# carB, Carbamoyl phosphate synthase large chain in Vibrio cholerae

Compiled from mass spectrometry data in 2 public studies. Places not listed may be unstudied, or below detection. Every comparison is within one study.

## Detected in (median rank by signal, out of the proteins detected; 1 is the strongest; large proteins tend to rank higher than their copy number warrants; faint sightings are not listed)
* cultured cells — no. 64 of 2200 (1 study)

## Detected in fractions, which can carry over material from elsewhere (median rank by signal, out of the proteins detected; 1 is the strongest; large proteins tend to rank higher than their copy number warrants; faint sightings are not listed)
* cultured cells, membranes — no. 470 of 1700 (1 study)

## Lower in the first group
* Vibrio cholerae cells; rpoN knockout vs wild type: 1.4x (n=4)
* Vibrio cholerae cells; luxO knockout vs wild type: 1.4x (n=4)